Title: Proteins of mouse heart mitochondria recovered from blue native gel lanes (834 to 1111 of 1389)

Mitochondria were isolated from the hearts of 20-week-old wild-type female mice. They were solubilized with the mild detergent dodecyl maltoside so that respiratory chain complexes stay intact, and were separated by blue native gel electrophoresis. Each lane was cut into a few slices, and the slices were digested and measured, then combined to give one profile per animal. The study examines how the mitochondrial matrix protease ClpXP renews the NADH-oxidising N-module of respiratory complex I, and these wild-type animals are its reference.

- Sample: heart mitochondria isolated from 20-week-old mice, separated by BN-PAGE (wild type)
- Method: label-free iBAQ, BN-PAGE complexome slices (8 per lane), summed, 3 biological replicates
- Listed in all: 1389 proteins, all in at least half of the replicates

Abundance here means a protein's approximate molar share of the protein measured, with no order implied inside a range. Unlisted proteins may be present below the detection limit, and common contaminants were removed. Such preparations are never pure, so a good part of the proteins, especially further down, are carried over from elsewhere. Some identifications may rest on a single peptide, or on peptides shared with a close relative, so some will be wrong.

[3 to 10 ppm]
2310061I04Rik; Acaa1a/Acaa1b; Acin1; Acly; Acox1; Actbl2; Actn1; Actr2; Acyp2; Agk; Aldh1l2; Aldh7a1; Aldh9a1; Arpc2; Arpc5; Atic; Atp1a2/Atp1a3; Bri3bp; Bzw1; Capza1; Capza2; Card19.
Ccdc127; Cct8; Cd47; Cd63; Cdh13; Cdh2; Cdkn2c; Chrac1; Cip2a; Clpx; Coa6; Col1a2; Col3a1; Cops4; Coq4; Coro1c; Cox15; Cpsf7; Cryz; Cse1l; Ctsb; D1Pas1/Ddx3x/Ddx3y.
Dad1; Dag1; Ddost; Ddx21; Ddx39b/Ddx39a; Dhrs1; Dhrs7c; Dhx9; Diablo; Dnajc28; Dnajc30; Ears2; Echdc1; Eef1b; Eef1g; Ehd4; Eif2s1; Eif3d; Eif3f; Eif3i; Eif3m; Eif4a3.
Erlin2; Fam136a; Fitm2; Fkbp1a; Flad1; Foxred1; Fus; Gaa; Gfer; Glrx3; Glrx5; Gna11; Got1; Gpi; Gpx1; Gsr; Gstm1; H1-0; H2-K1/H2-D1; Hagh; Hdhd3; Hint3.
Hmgb2/Hmgb1; Hnrnpab; Hras/Kras/Nras; Hsdl1; Hspg2; Jup; Lactb; Lamb2; Lamp1; Lamtor1; Lman2; Lpl; Lyrm7; Mapre1; Marchf5; Mcu; Mff; Mix23; Mrpl10; Mrpl14; Mrpl3; Mrpl32.
Mrpl55; Mrps12; Mterf2; Mydgf; Myh9; Myl6; Napa; Nln; Npepps; Nt5c3a; Nudt13; Pa2g4; Parp1; Pcbd2; Pcbp2; Pcmt1; Pcna; Pcyox1; Pdia4; Pecr; Perm1; Pfdn4.
Pgd; Phgdh; Plec; Plekhg1; Plod1; Pls3; Ppox; Ppp1cc/Ppp1ca; Ppp2r1a; Ppt1; Prdx1; Prdx2; Prodh; Prpf19; Prpsap1; Psmb1; Psmc4; Psmd14; Psmd7; Ptpmt1; Q0VG49 (Uncharacterized protein C15orf61 homolog); Qrsl1.
Rab10; Rab14; Rab2a/Rab2b; Rab5a; Rab7a; Ran; Rap1b/Rap1a; Rcc2; Rdh12; Rpl11; Rpl13; Rpl13a; Rpl19; Rpl23; Rpl35; Rpl7; Rpn1; Rps15a; Rps9; Rsl24d1; Rtn3; Sarnp.
Sars2; Scarb2; Sdhaf4; Serpinf1; Sfxn1; Sgcb; Sgcg; Slc25a10; Slc25a35; Slc29a1; Slc4a1; Snd1; Spg7; Srsf5/Srsf6; Stom; Strap; Surf1; Taldo1; Tamm41; Tars2; Tf; Them4.
Thnsl1; Timm23; Tm4sf1; Tmed10; Tmem205; Tmem223; Tmem47; Tmx4; Tomm22; Tomm40l; Trim28; Trnt1; Ttn; Txn; Ube2d2/Ube2d1/Ube2d3; Ube2k; Vars2; Vma12; Wdr1; Xpnpep3; Xpo1; Ywhab.

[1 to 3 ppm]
Adh5; Arhgdia; Arl8b; Asf1b; Bcam; Cap1; Cavin2; Cd151; Ctps1; Dctpp1; Dnaja1; Dnpep; Dpy30; Dync1h1; Dysf; Eif4a2; Fbl.
Fn1; Gatb; Grsf1; Guf1; Hscb; Hsd17b4; Hspa4; Htatip2; Inpp5a; Ldhd; Lmnb1/Lmnb2; Mcm2; Mrpl50; Nudt7; Pabpc1; Pacsin3; Pbx1.
Pfkl/Pfkp; Pgam2; Pnpla8; Pptc7; Psma3; Psma4; Pycr1/Pycr2; Rcn2; Rpl6; Rpn2; Rrm1; Sacm1l; Sec61a1/Sec61a2; Serpinh1; Sf3a3; Slc25a32; Slc44a2.
Smu1; Sptbn1; Tln1; Tm9sf2; Txn2; Ubap2l; Vcl.